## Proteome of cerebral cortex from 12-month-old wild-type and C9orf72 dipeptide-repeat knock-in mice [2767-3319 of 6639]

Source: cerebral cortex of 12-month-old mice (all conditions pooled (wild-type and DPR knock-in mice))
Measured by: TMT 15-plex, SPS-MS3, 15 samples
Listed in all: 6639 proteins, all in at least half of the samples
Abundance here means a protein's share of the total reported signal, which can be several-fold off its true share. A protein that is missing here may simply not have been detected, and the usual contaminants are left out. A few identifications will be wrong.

2767. Plekha6 [Q7TQG1]  42 ppm
2768. Ttpal [Q9D3D0]  42 ppm
2769. Gfra2 [O08842]  42 ppm
2770. Bcar1 [Q61140]  42 ppm
2771. Ddx3x/D1Pas1 [Q62167]  42 ppm
2772. Cacng2 [O88602]  42 ppm
2773. Katnal1 [Q8K0T4]  42 ppm
2774. Nsmf [Q99NF2]  42 ppm
2775. Prpf40a [Q9R1C7]  42 ppm
2776. Lsm6 [P62313]  42 ppm
2777. Ubtf [P25976]  42 ppm
2778. Atg16l1 [Q8C0J2]  42 ppm
2779. Fto [Q8BGW1]  42 ppm
2780. Trappc4 [Q9ES56]  42 ppm
2781. Elmo1 [Q8BPU7]  42 ppm
2782. Cyb5a [P56395]  42 ppm
2783. Doc2a [Q7TNF0]  42 ppm
2784. Slc23a2 [Q9EPR4]  42 ppm
2785. Snw1 [Q9CSN1]  42 ppm
2786. Pacsin3 [Q99JB8]  42 ppm
2787. Tmpo [Q61029]  42 ppm
2788. Rps26 [P62855]  41 ppm
2789. Syt3 [O35681]  41 ppm
2790. Osbp2 [Q5QNQ6]  41 ppm
2791. Cdkn2aip [Q8BI72]  41 ppm
2792. Sqstm1 [Q64337]  41 ppm
2793. Ric8a [Q3TIR3]  41 ppm
2794. Uqcc2 [Q9CQY6]  41 ppm
2795. Pithd1 [Q8BWR2]  41 ppm
2796. Usp10 [P52479]  41 ppm
2797. Gemin5 [Q8BX17]  41 ppm
2798. Hspa12b [Q9CZJ2]  41 ppm
2799. Zer1 [Q80ZJ6]  41 ppm
2800. Tnc [Q80YX1]  41 ppm
2801. Nudt5 [Q9JKX6]  41 ppm
2802. Pex14 [Q9R0A0]  41 ppm
2803. Ablim3 [Q69ZX8]  41 ppm
2804. Mbnl1 [Q9JKP5]  41 ppm
2805. Adck1 [Q9D0L4]  41 ppm
2806. Ufc1 [Q9CR09]  41 ppm
2807. Itpr2 [Q9Z329]  41 ppm
2808. Stard10 [Q9JMD3]  41 ppm
2809. Csnk1g3 [Q8C4X2]  41 ppm
2810. Mri1 [Q9CQT1]  41 ppm
2811. Jcad [Q5DTX6]  41 ppm
2812. Ggct [Q9D7X8]  41 ppm
2813. Tubgcp3 [P58854]  41 ppm
2814. Sh3glb1 [Q9JK48]  41 ppm
2815. Gorasp2 [Q99JX3]  41 ppm
2816. Serinc1 [Q9QZI8]  41 ppm
2817. Sumo3 [Q9Z172]  41 ppm
2818. Ndel1 [Q9ERR1]  41 ppm
2819. Akt1 [P31750]  41 ppm
2820. Cpm [Q80V42]  40 ppm
2821. Rp2 [Q9EPK2]  40 ppm
2822. Pex11b [Q9Z210]  40 ppm
2823. Haghl [Q9DB32]  40 ppm
2824. Echdc1 [Q9D9V3]  40 ppm
2825. Ppp4r4 [Q8C0Y0]  40 ppm
2826. Supt16h [Q920B9]  40 ppm
2827. Rab27b [Q99P58]  40 ppm
2828. Ttbk1 [Q6PCN3]  40 ppm
2829. Cspg4 [Q8VHY0]  40 ppm
2830. Phaf1 [Q922R1]  40 ppm
2831. Map2k2 [Q63932]  40 ppm
2832. Lcp1 [Q61233]  40 ppm
2833. Gabarapl1 [Q8R3R8]  40 ppm
2834. Mtss2 [Q6P9S0]  40 ppm
2835. Plxnc1 [Q9QZC2]  40 ppm
2836. Lrrc8c [Q8R502]  40 ppm
2837. Ncs1 [Q8BNY6]  40 ppm
2838. Tnpo2 [Q99LG2]  40 ppm
2839. Ppp2r2d [Q925E7]  40 ppm
2840. Agap1 [Q8BXK8]  40 ppm
2841. Bola1 [Q9D8S9]  40 ppm
2842. Pick1 [Q62083]  40 ppm
2843. Magi3 [Q9EQJ9]  40 ppm
2844. Spred1 [Q924S8]  40 ppm
2845. Cpt1a [P97742]  40 ppm
2846. Timm23 [Q9WTQ8]  40 ppm
2847. Dkc1 [Q9ESX5]  40 ppm
2848. Rab22a [P35285]  40 ppm
2849. Ncoa7 [Q6DFV7]  40 ppm
2850. Dctn6 [Q9WUB4]  40 ppm
2851. Ephb2 [P54763]  40 ppm
2852. Thsd7a [Q69ZU6]  40 ppm
2853. Mdga2 [P60755]  40 ppm
2854. Rims3 [Q80U57]  40 ppm
2855. Isca1 [Q9D924]  40 ppm
2856. Stk11 [Q9WTK7]  40 ppm
2857. Adcy5 [P84309]  40 ppm
2858. Ethe1 [Q9DCM0]  39 ppm
2859. Clcn6 [O35454]  39 ppm
2860. Reps2 [Q80XA6]  39 ppm
2861. Ccz1 [Q8C1Y8]  39 ppm
2862. Rtn4ip1 [Q924D0]  39 ppm
2863. Poldip3 [Q8BG81]  39 ppm
2864. Hace1 [Q3U0D9]  39 ppm
2865. Macrod1 [Q922B1]  39 ppm
2866. Lrrfip1 [Q3UZ39]  39 ppm
2867. Itm2c [Q91VK4]  39 ppm
2868. Mrpl46 [Q9EQI8]  39 ppm
2869. Cdk14 [O35495]  39 ppm
2870. Ptgfrn [Q9WV91]  39 ppm
2871. Abl2 [Q4JIM5]  39 ppm
2872. Epb41 [P48193]  39 ppm
2873. Aarsd1 [Q3THG9]  39 ppm
2874. Eif2a [Q8BJW6]  39 ppm
2875. Jpt1 [P97825]  39 ppm
2876. Ccdc136 [Q3TVA9]  39 ppm
2877. Suox [Q8R086]  39 ppm
2878. Ppp2r5b [Q6PD28]  39 ppm
2879. Rps6ka3 [P18654]  39 ppm
2880. Ube4b [Q9ES00]  39 ppm
2881. Cbx5 [Q61686]  39 ppm
2882. Nlrx1 [Q3TL44]  39 ppm
2883. Sbf2 [E9PXF8]  39 ppm
2884. Ermp1 [Q3UVK0]  39 ppm
2885. Baz1b [Q9Z277]  39 ppm
2886. Ophn1 [Q99J31]  39 ppm
2887. Mpdz [Q8VBX6]  39 ppm
2888. Syt17 [Q920M7]  39 ppm
2889. Gpc5 [Q8CAL5]  39 ppm
2890. Tubg2 [Q8VCK3]  39 ppm
2891. Scarb2 [O35114]  39 ppm
2892. Kifap3 [P70188]  39 ppm
2893. Chid1 [Q922Q9]  39 ppm
2894. Cmip [Q9D486]  39 ppm
2895. Ggps1 [Q9WTN0]  38 ppm
2896. Chkb [O55229]  38 ppm
2897. Entpd2 [O55026]  38 ppm
2898. Kyat1 [Q8BTY1]  38 ppm
2899. Mcrip1 [Q3UGS4]  38 ppm
2900. Gabra4 [Q9D6F4]  38 ppm
2901. Wdr91 [Q7TMQ7]  38 ppm
2902. Gm2a [Q60648]  38 ppm
2903. Arhgef1 [Q61210]  38 ppm
2904. Uqcrh [P99028]  38 ppm
2905. Srsf10 [Q9R0U0]  38 ppm
2906. Grm4 [Q68EF4]  38 ppm
2907. Irgq [Q8VIM9]  38 ppm
2908. Wdr82 [Q8BFQ4]  38 ppm
2909. Micu1 [Q8VCX5]  38 ppm
2910. Scn4b [Q7M729]  38 ppm
2911. Tpm2 [P58774]  38 ppm
2912. Znf512 [Q69Z99]  38 ppm
2913. Chmp7 [Q8R1T1]  38 ppm
2914. Agpat1 [O35083]  38 ppm
2915. Gcsh [Q91WK5]  38 ppm
2916. Pnpo [Q91XF0]  38 ppm
2917. Adcyap1r1 [P70205]  38 ppm
2918. Srprb [P47758]  38 ppm
2919. Mrpl37 [Q921S7]  38 ppm
2920. Tars2 [Q3UQ84]  38 ppm
2921. Sirt5 [Q8K2C6]  38 ppm
2922. Ddx18 [Q8K363]  38 ppm
2923. Pnpt1 [Q8K1R3]  38 ppm
2924. Msi2 [Q920Q6]  38 ppm
2925. Msrb2 [Q78J03]  38 ppm
2926. Snrpd1 [P62315]  38 ppm
2927. Ntng1 [Q8R4G0]  38 ppm
2928. Uvrag [Q8K245]  38 ppm
2929. Tra2b [P62996]  37 ppm
2930. Cfap418 [Q3UJP5]  37 ppm
2931. Pigt [Q8BXQ2]  37 ppm
2932. Dhcr7 [O88455]  37 ppm
2933. Ptp4a1 [Q63739]  37 ppm
2934. Rab33b [O35963]  37 ppm
2935. Adprs [Q8CG72]  37 ppm
2936. Rimoc1 [Q8BR90]  37 ppm
2937. Hectd3 [Q3U487]  37 ppm
2938. Lama1 [P19137]  37 ppm
2939. Carhsp1 [Q9CR86]  37 ppm
2940. Syt11 [Q9R0N3]  37 ppm
2941. Tm9sf3 [Q9ET30]  37 ppm
2942. Flywch1 [Q8CI03]  37 ppm
2943. Itch [Q8C863]  37 ppm
2944. Golga2 [Q921M4]  37 ppm
2945. Nipsnap3b [Q9CQE1]  37 ppm
2946. Fbxl20 [Q9CZV8]  37 ppm
2947. Mrpl22 [Q8BU88]  37 ppm
2948. Aamdc [Q8R0P4]  37 ppm
2949. Acbd3 [Q8BMP6]  37 ppm
2950. Rexo2 [Q9D8S4]  37 ppm
2951. Kcnip4 [Q6PHZ8]  37 ppm
2952. Ankrd17 [Q99NH0]  37 ppm
2953. Aacs [Q9D2R0]  37 ppm
2954. Mrps9 [Q9D7N3]  37 ppm
2955. Olfm2 [Q8BM13]  37 ppm
2956. Fen1 [P39749]  37 ppm
2957. Mmab [Q9D273]  37 ppm
2958. Slc39a12 [Q5FWH7]  37 ppm
2959. Stx8 [O88983]  37 ppm
2960. Galk1 [Q9R0N0]  36 ppm
2961. Rhof [Q8BYP3]  36 ppm
2962. Cbarp [Q66L44]  36 ppm
2963. Upf2 [A2AT37]  36 ppm
2964. Wdr45 [Q91VM3]  36 ppm
2965. Gramd1b [Q80TI0]  36 ppm
2966. Otud7a [Q8R554]  36 ppm
2967. Gyg1 [Q9R062]  36 ppm
2968. Vipas39 [Q8BGQ1]  36 ppm
2969. Dcaf7 [P61963]  36 ppm
2970. Atl2 [Q6PA06]  36 ppm
2971. Apex1 [P28352]  36 ppm
2972. Cdc23 [Q8BGZ4]  36 ppm
2973. Syap1 [Q9D5V6]  36 ppm
2974. Dars2 [Q8BIP0]  36 ppm
2975. Pih1d1 [Q9CQJ2]  36 ppm
2976. Nploc4 [P60670]  36 ppm
2977. C1ql3 [Q9ESN4]  36 ppm
2978. Ylpm1 [Q9R0I7]  36 ppm
2979. Sorcs3 [Q8VI51]  36 ppm
2980. Rnf150 [Q5DTZ6]  36 ppm
2981. Dhrs7 [Q9CXR1]  36 ppm
2982. Sema4d [O09126]  36 ppm
2983. Ptms [Q9D0J8]  36 ppm
2984. Ctsa [P16675]  36 ppm
2985. Banf1 [O54962]  36 ppm
2986. Csad [Q9DBE0]  36 ppm
2987. Ppp1r13b [Q62415]  36 ppm
2988. Stat3 [P42227]  36 ppm
2989. Smad2 [Q62432]  36 ppm
2990. Cnpy3 [Q9DAU1]  36 ppm
2991. Mrpl53 [Q9D1H8]  36 ppm
2992. Pgam2 [O70250]  36 ppm
2993. Stk38l [Q7TSE6]  36 ppm
2994. R3hdm2 [Q80TM6]  36 ppm
2995. Cav1 [P49817]  36 ppm
2996. Ube4a [E9Q735]  36 ppm
2997. Timm22 [Q9CQ85]  36 ppm
2998. Atat1 [Q8K341]  36 ppm
2999. Ist1 [Q9CX00]  36 ppm
3000. Rab4a [P56371]  36 ppm
3001. Tnpo1 [Q8BFY9]  36 ppm
3002. Lztfl1 [Q9JHQ5]  36 ppm
3003. Spta1 [P08032]  36 ppm
3004. Tbr1 [Q64336]  36 ppm
3005. Tbcc [Q8VCN9]  36 ppm
3006. Rims2 [Q9EQZ7]  36 ppm
3007. Urod [P70697]  36 ppm
3008. Sema4a [Q62178]  35 ppm
3009. Sf3b6 [P59708]  35 ppm
3010. Ferry3 [Q91YN0]  35 ppm
3011. Pcsk2 [P21661]  35 ppm
3012. Cisd2 [Q9CQB5]  35 ppm
3013. Mtpn [P62774]  35 ppm
3014. H2az2/H2az1 [Q3THW5]  35 ppm
3015. Pptc7 [Q6NVE9]  35 ppm
3016. Akr1b7 [P21300]  35 ppm
3017. Ttc38 [A3KMP2]  35 ppm
3018. Rbm25 [B2RY56]  35 ppm
3019. Ndufaf2 [Q59J78]  35 ppm
3020. Tbck [Q8BM85]  35 ppm
3021. Cwf19l1 [Q8CI33]  35 ppm
3022. Nudcd1 [Q6PIP5]  35 ppm
3023. Tigar [Q8BZA9]  35 ppm
3024. Gabra3 [P26049]  35 ppm
3025. Adam10 [O35598]  35 ppm
3026. Dtx3 [Q80V91]  35 ppm
3027. Kctd12 [Q6WVG3]  35 ppm
3028. Dhrs7b [Q99J47]  35 ppm
3029. Als2 [Q920R0]  35 ppm
3030. Kpna1 [Q60960]  35 ppm
3031. Trp53i11 [Q4QQM4]  35 ppm
3032. Rbm26 [Q6NZN0]  35 ppm
3033. Matk [P41242]  35 ppm
3034. Slc22a23 [Q3UHH2]  35 ppm
3035. Mrps24 [Q9CQV5]  35 ppm
3036. Gmds [Q8K0C9]  35 ppm
3037. Shc3 [Q61120]  35 ppm
3038. Snrnp40 [Q6PE01]  35 ppm
3039. Wrnip1 [Q91XU0]  35 ppm
3040. Ppil1 [Q9D0W5]  35 ppm
3041. Ubr3 [Q5U430]  35 ppm
3042. Yme1l1 [O88967]  34 ppm
3043. C2cd4c [Q5HZI2]  34 ppm
3044. Zc3h15 [Q3TIV5]  34 ppm
3045. Pgm2 [Q7TSV4]  34 ppm
3046. S100a16 [Q9D708]  34 ppm
3047. Coasy [Q9DBL7]  34 ppm
3048. Nqo2 [Q9JI75]  34 ppm
3049. Lamp1 [P11438]  34 ppm
3050. Prkg2 [Q61410]  34 ppm
3051. Fn1 [P11276]  34 ppm
3052. Osbpl3 [Q9DBS9]  34 ppm
3053. Acp6 [Q8BP40]  34 ppm
3054. Rbfox3 [Q8BIF2]  34 ppm
3055. Cbr4 [Q91VT4]  34 ppm
3056. Tp53bp1 [P70399]  34 ppm
3057. Cc2d1a [Q8K1A6]  34 ppm
3058. Pcnp [Q6P8I4]  34 ppm
3059. Strip1 [Q8C079]  34 ppm
3060. Slc25a42 [Q8R0Y8]  34 ppm
3061. Txndc17 [Q9CQM5]  34 ppm
3062. Dpm1 [O70152]  34 ppm
3063. Jmy [Q9QXM1]  34 ppm
3064. Snrk [Q8VDU5]  34 ppm
3065. Mvp [Q9EQK5]  34 ppm
3066. Tiam2 [Q6ZPF3]  34 ppm
3067. Seh1l [Q8R2U0]  34 ppm
3068. Lrba [Q9ESE1]  34 ppm
3069. Naga [Q9QWR8]  34 ppm
3070. Nid1 [P10493]  34 ppm
3071. Abhd11 [Q8K4F5]  34 ppm
3072. Ephb6 [O08644]  34 ppm
3073. Aqp4 [P55088]  34 ppm
3074. Snrpe [P62305]  34 ppm
3075. Ddah2 [Q99LD8]  34 ppm
3076. Tmx1 [Q8VBT0]  34 ppm
3077. Pcsk1n [Q9QXV0]  34 ppm
3078. Nell2 [Q61220]  34 ppm
3079. Mrps22 [Q9CXW2]  34 ppm
3080. Ccdc124 [Q9D8X2]  34 ppm
3081. Aldh3b1 [Q80VQ0]  34 ppm
3082. Phka1 [P18826]  34 ppm
3083. Fgfr1op2 [Q9CRA9]  33 ppm
3084. Eps8 [Q08509]  33 ppm
3085. Crtac1 [Q8R555]  33 ppm
3086. Grik3 [B1AS29]  33 ppm
3087. Scn1b [P97952]  33 ppm
3088. Akap9 [Q70FJ1]  33 ppm
3089. Myg1 [Q9JK81]  33 ppm
3090. Grm1 [P97772]  33 ppm
3091. Vmp1 [Q99KU0]  33 ppm
3092. Coq5 [Q9CXI0]  33 ppm
3093. Mrs2 [Q5NCE8]  33 ppm
3094. Mrpl39 [Q9JKF7]  33 ppm
3095. Nup107 [Q8BH74]  33 ppm
3096. Chd4 [Q6PDQ2]  33 ppm
3097. Abca2 [P41234]  33 ppm
3098. Scg2 [Q03517]  33 ppm
3099. Atg4b [Q8BGE6]  33 ppm
3100. Rhot2 [Q8JZN7]  33 ppm
3101. Nucks1 [Q80XU3]  33 ppm
3102. Emc3 [Q99KI3]  33 ppm
3103. Gmppb [Q8BTZ7]  33 ppm
3104. Elp3 [Q9CZX0]  33 ppm
3105. Prkag2 [Q91WG5]  33 ppm
3106. Coq6 [Q8R1S0]  33 ppm
3107. Rtn4rl2 [Q7M6Z0]  33 ppm
3108. Astn2 [Q80Z10]  33 ppm
3109. Ap1s1 [P61967]  33 ppm
3110. Fxn [O35943]  33 ppm
3111. Egfr [Q01279]  33 ppm
3112. Arid1a [A2BH40]  33 ppm
3113. Mrps5 [Q99N87]  33 ppm
3114. Chmp1b2 [Q9CQD4]  33 ppm
3115. Ubfd1 [Q78JW9]  33 ppm
3116. Fgf12 [P61329]  33 ppm
3117. Babam1 [Q3UI43]  33 ppm
3118. Dnajb14 [Q149L6]  33 ppm
3119. Tra2a [Q6PFR5]  33 ppm
3120. Tax1bp1 [Q3UKC1]  33 ppm
3121. Celsr2 [Q9R0M0]  33 ppm
3122. Dgkq [Q6P5E8]  33 ppm
3123. Flrt2 [Q8BLU0]  33 ppm
3124. Vps41 [Q5KU39]  33 ppm
3125. Mylk [Q6PDN3]  32 ppm
3126. Ssbp1 [Q9CYR0]  32 ppm
3127. Abca5 [Q8K448]  32 ppm
3128. Prkag1 [O54950]  32 ppm
3129. Rpl36 [P47964]  32 ppm
3130. Rdh11 [Q9QYF1]  32 ppm
3131. Tbca [P48428]  32 ppm
3132. Arglu1 [Q3UL36]  32 ppm
3133. Zranb2 [Q9R020]  32 ppm
3134. Pip4p1 [Q3TWL2]  32 ppm
3135. Iqcb1 [Q8BP00]  32 ppm
3136. Dnajc3 [Q91YW3]  32 ppm
3137. Sos1 [Q62245]  32 ppm
3138. Htatsf1 [Q8BGC0]  32 ppm
3139. Ndufaf7 [Q9CWG8]  32 ppm
3140. Commd6 [Q3V4B5]  32 ppm
3141. Kazn [Q69ZS8]  32 ppm
3142. Clec2l [P0C7M9]  32 ppm
3143. Mcee [Q9D1I5]  32 ppm
3144. Apba2 [P98084]  32 ppm
3145. Slc4a1 [P04919]  32 ppm
3146. Cntnap4 [Q99P47]  32 ppm
3147. Mrps34 [Q9JIK9]  32 ppm
3148. Slc12a9 [Q99MR3]  32 ppm
3149. Slc9a7 [Q8BLV3]  32 ppm
3150. Fbxo3 [Q9DC63]  32 ppm
3151. Ptdss1 [Q99LH2]  32 ppm
3152. Ttc39c [Q8VE09]  32 ppm
3153. Rictor [Q6QI06]  32 ppm
3154. Svip [Q3UZP4]  32 ppm
3155. Drg1 [P32233]  32 ppm
3156. Lamp5 [Q9D387]  32 ppm
3157. Araf [P04627]  32 ppm
3158. Numb [Q9QZS3]  32 ppm
3159. Tmem126a [Q9D8Y1]  32 ppm
3160. Gsdme [Q9Z2D3]  32 ppm
3161. Smap [Q9R0P4]  32 ppm
3162. Dctn5 [Q9QZB9]  31 ppm
3163. Slc30a9 [Q5IRJ6]  31 ppm
3164. Lama2 [Q60675]  31 ppm
3165. Asphd2 [Q80VP9]  31 ppm
3166. Crot [Q9DC50]  31 ppm
3167. Cfdp1 [O88271]  31 ppm
3168. Plppr2 [Q8VCY8]  31 ppm
3169. Ptprj [Q64455]  31 ppm
3170. Snx32 [Q80ZJ7]  31 ppm
3171. Eefsec [Q9JHW4]  31 ppm
3172. Pcbp3 [P57722]  31 ppm
3173. Gatad2b [Q8VHR5]  31 ppm
3174. Nsun2 [Q1HFZ0]  31 ppm
3175. Bckdk [O55028]  31 ppm
3176. Cryzl1 [Q921W4]  31 ppm
3177. Xrn2 [Q9DBR1]  31 ppm
3178. Wwox [Q91WL8]  31 ppm
3179. Smpd1 [Q04519]  31 ppm
3180. Rftn2 [Q8CHX7]  31 ppm
3181. Myo9a [Q8C170]  31 ppm
3182. Tdrkh [Q80VL1]  31 ppm
3183. Fam131b [Q3TY60]  31 ppm
3184. RtcA [Q9D7H3]  31 ppm
3185. Ehd4 [Q9EQP2]  31 ppm
3186. Ptma [P26350]  31 ppm
3187. Pgap1 [Q3UUQ7]  31 ppm
3188. Babam2 [Q8K3W0]  31 ppm
3189. Epg5 [Q80TA9]  31 ppm
3190. Cbs [Q91WT9]  31 ppm
3191. Csdc2 [Q91YQ3]  31 ppm
3192. Tbc1d9b [Q5SVR0]  31 ppm
3193. Spryd4 [Q91WK1]  31 ppm
3194. Tbl1x [Q9QXE7]  31 ppm
3195. Nenf [Q9CQ45]  31 ppm
3196. Mocs3 [A2BDX3]  31 ppm
3197. Ripor1 [Q68FE6]  31 ppm
3198. Brcc3 [P46737]  31 ppm
3199. Usp11 [Q99K46]  31 ppm
3200. Snu13 [Q9D0T1]  31 ppm
3201. Prpf4 [Q9DAW6]  31 ppm
3202. Eif2b4 [Q61749]  31 ppm
3203. Smchd1 [Q6P5D8]  31 ppm
3204. Dhrs4 [Q99LB2]  31 ppm
3205. Akap8 [Q9DBR0]  31 ppm
3206. Mrps6 [P58064]  31 ppm
3207. Nsdhl [Q9R1J0]  31 ppm
3208. Rbm22 [Q8BHS3]  31 ppm
3209. Rtn4r [Q99PI8]  31 ppm
3210. Timm8a1 [Q9WVA2]  31 ppm
3211. Slc30a1 [Q60738]  31 ppm
3212. Tyro3 [P55144]  31 ppm
3213. Ppp6r1 [Q7TSI3]  31 ppm
3214. Efnb2 [P52800]  31 ppm
3215. Oxsm [Q9D404]  31 ppm
3216. Dguok [Q9QX60]  31 ppm
3217. Glb1 [P23780]  31 ppm
3218. Arpin [Q9D0A3]  31 ppm
3219. Rbm3 [O89086]  30 ppm
3220. Mtnd1 [P03888]  30 ppm
3221. Mybbp1a [Q7TPV4]  30 ppm
3222. Stim2 [P83093]  30 ppm
3223. Slc24a4 [Q8CGQ8]  30 ppm
3224. Stx6 [Q9JKK1]  30 ppm
3225. Mtap [Q9CQ65]  30 ppm
3226. Nudcd2 [Q9CQ48]  30 ppm
3227. Col1a1 [P11087]  30 ppm
3228. Eif5b [Q05D44]  30 ppm
3229. Ahsg [P29699]  30 ppm
3230. Arpp21 [Q9DCB4]  30 ppm
3231. Emc8 [O70378]  30 ppm
3232. Tmem11 [Q8BK08]  30 ppm
3233. Rufy1 [Q8BIJ7]  30 ppm
3234. Gfer [P56213]  30 ppm
3235. Cygb [Q9CX80]  30 ppm
3236. Ube2i [P63280]  30 ppm
3237. Cox7a2l [Q61387]  30 ppm
3238. Rps6ka5 [Q8C050]  30 ppm
3239. Lrrc4c [Q8C031]  30 ppm
3240. Pisd [Q8BSF4]  30 ppm
3241. Exoc6 [Q8R313]  30 ppm
3242. Nme3 [Q9WV85]  30 ppm
3243. Sestd1 [Q80UK0]  30 ppm
3244. Ppp1r11 [Q8K1L5]  30 ppm
3245. Glyr1 [Q922P9]  30 ppm
3246. Pi4k2a [Q2TBE6]  30 ppm
3247. Crip1 [P63254]  30 ppm
3248. Commd3 [Q63829]  30 ppm
3249. Ubqln2 [Q9QZM0]  30 ppm
3250. Rras [P10833]  30 ppm
3251. Dhdh [Q9DBB8]  30 ppm
3252. Chn1 [Q91V57]  30 ppm
3253. Mctp1 [E9PV86]  30 ppm
3254. Mars2 [Q499X9]  30 ppm
3255. Denr [Q9CQJ6]  30 ppm
3256. Vars2 [Q3U2A8]  30 ppm
3257. Anxa4 [P97429]  29 ppm
3258. Frrs1l [B1AXV0]  29 ppm
3259. Txndc9 [Q9CQ79]  29 ppm
3260. Svop [Q8BFT9]  29 ppm
3261. Csnk1d [Q9DC28]  29 ppm
3262. Ccdc51 [Q3URS9]  29 ppm
3263. Snrpa [Q62189]  29 ppm
3264. Nmt2 [O70311]  29 ppm
3265. Gclm [O09172]  29 ppm
3266. Pfkfb2 [P70265]  29 ppm
3267. Tpd52l1 [O54818]  29 ppm
3268. Sdk2 [Q6V4S5]  29 ppm
3269. Tcea1 [P10711]  29 ppm
3270. Mrps7 [Q80X85]  29 ppm
3271. Pde12 [Q3TIU4]  29 ppm
3272. Golga5 [Q9QYE6]  29 ppm
3273. Dap3 [Q9ER88]  29 ppm
3274. Tsr2 [Q8C8T8]  29 ppm
3275. Stat1 [P42225]  29 ppm
3276. Oscp1 [Q8BHW2]  29 ppm
3277. Gnal [Q8CGK7]  29 ppm
3278. Rab15 [Q8K386]  29 ppm
3279. Mrps27 [Q8BK72]  29 ppm
3280. Abtb3 [Q6GQW0]  29 ppm
3281. Zbtb8os [Q505B7]  29 ppm
3282. Fkbp5 [Q64378]  29 ppm
3283. Frmd4a [Q8BIE6]  29 ppm
3284. Chga [P26339]  29 ppm
3285. Smarcd1 [Q61466]  29 ppm
3286. Myo1c [Q9WTI7]  29 ppm
3287. Rmc1 [Q8VC42]  29 ppm
3288. Rab33a [P97950]  29 ppm
3289. Lemd3 [Q9WU40]  29 ppm
3290. Lpgat1 [Q91YX5]  29 ppm
3291. Ankmy2 [Q3TPE9]  29 ppm
3292. Abcg2 [Q7TMS5]  29 ppm
3293. Dhx29 [Q6PGC1]  29 ppm
3294. Nck1 [Q99M51]  29 ppm
3295. Ppp1r37 [Q8BKR5]  29 ppm
3296. Polr2b [Q8CFI7]  29 ppm
3297. Mrps23 [Q8VE22]  29 ppm
3298. Mb21d2 [Q8C525]  29 ppm
3299. Abcf3 [Q8K268]  29 ppm
3300. Zmpste24 [Q80W54]  29 ppm
3301. Hmga1 [P17095]  29 ppm
3302. Chmp2b [Q8BJF9]  29 ppm
3303. Mta1 [Q8K4B0]  29 ppm
3304. Mon1a [Q6PDG8]  29 ppm
3305. Smcr8 [Q3UMB5]  29 ppm
3306. Timm8b [P62077]  29 ppm
3307. Ubr2 [Q6WKZ8]  29 ppm
3308. Mvk [Q9R008]  29 ppm
3309. Bcat2 [O35855]  28 ppm
3310. Mtrex [Q9CZU3]  28 ppm
3311. Clic1 [Q9Z1Q5]  28 ppm
3312. Adgrl2 [Q8JZZ7]  28 ppm
3313. Phldb1 [Q6PDH0]  28 ppm
3314. Ca14 [Q9WVT6]  28 ppm
3315. Irf2bpl [Q8K3X4]  28 ppm
3316. Pik3r1 [P26450]  28 ppm
3317. Trip12 [G5E870]  28 ppm
3318. Ptrh2 [Q8R2Y8]  28 ppm
3319. Gfpt1 [P47856]  28 ppm